== Skim milk proteome of peak-lactation Holstein cows before a moderate feed restriction ==

Skim milk was sampled at morning milking, before feeding, from Holstein cows near peak lactation on their usual ad libitum total mixed ration. The samples were taken a week before the start of a month-long feed restriction of moderate intensity. Proteins were quantified by label-free spectral counting after trypsin digestion.

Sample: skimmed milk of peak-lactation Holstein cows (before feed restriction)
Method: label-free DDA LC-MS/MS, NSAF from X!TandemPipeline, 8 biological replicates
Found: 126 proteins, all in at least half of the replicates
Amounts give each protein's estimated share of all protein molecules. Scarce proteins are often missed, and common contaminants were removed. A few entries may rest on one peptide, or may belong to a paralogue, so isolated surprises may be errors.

Id,Protein name,Abundance (ppm)
CSN3,Kappa-casein,120000
CSN1S2,Alpha-S2-casein,100000
CSN1S1,Alpha-S1-casein,90000
B5B0D4,Major allergen beta-lactoglobulin,77000
PAEP,Uncharacterized protein,50000
Q9TRB9,Enterotoxin-binding glycoprotein PP20K,45000
CSN2,Beta-casein,44000
ALB,Serum albumin,24000
MFGE8,Lactadherin,24000
Q8MII0,Lactotransferrin,19000
LTF,Lactotransferrin,19000
B3VTM3,Lactoferrin,19000
GLYCAM1,Glycosylation-dependent cell adhesion molecule 1,18000
LALBA,Alpha-lactalbumin,16000
BTN1A1,Butyrophilin subfamily 1 member A1,14000
PLIN2,Perilipin-2,13000
FABP3,"Fatty acid-binding protein, heart",11000
bLG,Beta lactoglobulin D,11000
ANG1,Angiogenin-1,9600
IGL@,"Immunoglobulin light chain, lambda gene cluster",9400
PIGR,Polymeric immunoglobulin receptor,8800
IGLL1,IGLL1 protein,8600
C3,Complement C3,8500
A0A3Q1M3L6,Ig-like domain-containing protein,8100
LPL,Lipoprotein lipase,7400
NPC2,NPC intracellular cholesterol transporter 2,7200
XDH,Xanthine dehydrogenase/oxidase,6800
G3N0V0,Uncharacterized protein,6700
A0A3Q1M032,Ig mu chain C region,6200
A5PK72,Ig-like domain-containing protein,6000
B2M,Beta-2-microglobulin,5300
RAB18,Ras-related protein Rab-18,5300
RNASE4,Ribonuclease 4,5100
LPO,Lactoperoxidase,4900
APOA1,Apolipoprotein A-I,4800
TIMP3,Metalloproteinase inhibitor 3,4800
ABCG2,Broad substrate specificity ATP-binding cassette transporter ABCG2,4700
A0A3Q1N2B9,Uncharacterized protein,4700
LCN2,Lipocalin 2,4700
TF,Serotransferrin,4600
QSOX1,Sulfhydryl oxidase,4300
HHIPL2,HHIP like 2,4200
FGG,Fibrinogen gamma-B chain,4200
A0A3Q1LSF0,Ig-like domain-containing protein,3700
CRISP3,Cysteine-rich secretory protein 2,3600
RAB1A,"RAB1A, member RAS oncogene family",3500
SCGB1D,Secretoglobin family 1D member,3500
SLC34A2,Sodium-dependent phosphate transport protein 2B,3400
CD59,CD59 molecule,3300
G5E5T5,Ig-like domain-containing protein,3100
GP2,Glycoprotein 2,2800
FGFBP1,Fibroblast growth factor-binding protein 1,2700
P62803,Histone H4,2700
LOC100847119,Uncharacterized protein,2600
IDH1,Isocitrate dehydrogenase,2500
ACTG1,"Actin, cytoplasmic 2",2500
ACTB,"Actin, cytoplasmic 1",2500
CD36,Platelet glycoprotein 4,2400
P50448,Factor XIIa inhibitor,2300
SERPING1,Serpin family G member 1,2300
PPIA,Peptidyl-prolyl cis-trans isomerase A,2300
RAB11A,Ras-related protein Rab-11A,2200
FOLR1,Folate receptor alpha,2200
CREG1,Cellular repressor of E1A stimulated genes 1,2200
F1MZ96,Ig-like domain-containing protein,2200
IGK,IGK protein,2200
LOC104975830,Pancreatic adenocarcinoma upregulated factor-like,1900
A5D7Q2,Ig-like domain-containing protein,1900
CD9,CD9 antigen,1800
SERPINA3-2,Serpin A3-2,1700
CD81,CD81 antigen,1700
RAC1,Ras-related C3 botulinum toxin substrate 1,1600
RAC2,Ras-related C3 botulinum toxin substrate 2,1600
CD14,Monocyte differentiation antigen CD14,1600
SERPINA3-3,Serpin A3-3,1500
B4GALT1,"Beta-1,4-galactosyltransferase 1",1500
EEF1A1,Elongation factor 1-alpha 1,1500
A0A3Q1LPG0,Ig-like domain-containing protein,1500
AGPAT1,1-acyl-sn-glycerol-3-phosphate acyltransferase alpha,1400
GGT1,Uncharacterized protein,1400
FASN,Fatty acid synthase,1400
AZGP1,Zinc-alpha-2-glycoprotein,1400
UBB,Polyubiquitin-B,1300
ACTA1,"Actin, alpha skeletal muscle",1300
MUC1,Mucin-1,1300
SERPINA3-7,Serpin A3-7,1300
ACTBL2,Uncharacterized protein,1200
ANXA5,Annexin,1200
SLC28A3,Sodium/nucleoside cotransporter,1200
FGA,Fibrinogen alpha chain,1200
G3MXG6,Ig-like domain-containing protein,1200
Q32T06,Endopin 2C,1200
RAP1B,Ras-related protein Rap-1b,1200
FGB,Fibrinogen beta chain,1100
HSPA8,Heat shock cognate 71 kDa protein,1100
LIPG,Uncharacterized protein,1100
SERPINA3-6,Serpin A3-6,1100
CRISPLD2,Cysteine-rich secretory protein LCCL domain-containing 2,1100
GNB2,Guanine nucleotide-binding protein G(I)/G(S)/G(T) subunit beta-2,1000
GNB1,Guanine nucleotide-binding protein G(I)/G(S)/G(T) subunit beta-1,1000
RAB3B,Ras-related protein Rab-3B,1000
RAB10,RAB10 protein,990
RAB35,RAB35 protein,990
RAB8A,Ras-related protein Rab-8A,960
RAB6B,Ras-related protein Rab-6B,960
AHSG,Alpha-2-HS-glycoprotein,710
GSN,Gelsolin,640
HSPA1B,Heat shock 70 kDa protein 1B,640
CTSD,Cathepsin D,600
SAR1A,Small COPII coat GTPase SAR1A,490
CYB5R3,NADH-cytochrome b5 reductase 3,480
ARHGDIA,Rho GDP-dissociation inhibitor 1,470
LBP,Lipopolysaccharide-binding protein,460
RAB11B,Ras-related protein Rab-11B,460
TCN2,Transcobalamin-2,450
DNAJC3,DnaJ homolog subfamily C member 3,440
GC,Vitamin D-binding protein,430
SPP1,Osteopontin,400
KRT7,"Keratin, type II cytoskeletal 7",390
LOC525947,Inhibitor of carbonic anhydrase,370
CRTAC1,Cartilage acidic protein 1,340
EZR,Ezrin,260
HSPA5,Endoplasmic reticulum chaperone BiP,240
MSN,Moesin,240
CFB,Complement factor B,220
GANAB,Glucosidase II alpha subunit,170

The four caseins, beta-lactoglobulin, PP20K and serum albumin head the list, with lactadherin, lactoferrin, glycosylation-dependent cell adhesion molecule 1 and alpha-lactalbumin close behind. Fat globule membrane proteins (butyrophilin, perilipin-2, xanthine dehydrogenase) and immune proteins from blood or local secretion (polymeric immunoglobulin receptor, immunoglobulin chains, complement C3, lactoperoxidase) make up much of the rest. Several proteins, including lactoferrin and beta-lactoglobulin, appear under more than one database entry.